# ggt Glutathione hydrolase proenzyme in Pseudomonas putida

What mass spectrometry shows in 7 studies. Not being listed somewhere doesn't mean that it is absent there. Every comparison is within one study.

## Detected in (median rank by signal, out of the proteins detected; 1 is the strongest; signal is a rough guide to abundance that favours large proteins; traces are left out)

- cultured cells | no. 670 of 2400 (6 studies, 300 to 1400)

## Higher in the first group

- p-coumarate added to D-alanine and L-malate vs D-alanine and L-malate alone, in engineered Pseudomonas putida KT2440 strain grown in M9 minimal medium: 2× (n=3)

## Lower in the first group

- L-malate added to D-alanine vs D-alanine alone, in engineered Pseudomonas putida KT2440 strain grown in M9 minimal medium: 13× (n=3)
- CRISPRi PP_0751+PP_0815+PP_4189 vs control strain, in Pseudomonas putida KT2440 CRISPRi strains engineered for isoprenol production: 5.3× (n=3)
- 0.5 uM PQQ vs DMSO, start-phase culture, in Pseudomonas putida KT2440 cells: 1.9× (n=4)
- 50 uM PQQ vs DMSO, start-phase culture, in Pseudomonas putida KT2440 cells: 3× (n=4)